== 110675611, Retrotransposon gag domain-containing protein, Aedes aegypti ==

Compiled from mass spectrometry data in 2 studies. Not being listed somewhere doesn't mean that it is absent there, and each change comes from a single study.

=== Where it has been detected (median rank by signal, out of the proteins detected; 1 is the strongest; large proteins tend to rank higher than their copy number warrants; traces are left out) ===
  larva | rank 420 of 860 (1 study)
  testis (Aedes aegypti with Wolbachia pipientis) | rank 1100 of 2400 (1 study)

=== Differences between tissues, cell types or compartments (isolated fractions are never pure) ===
  early embryo vs testis, in Aedes aegypti: quantified only in testis (n=3)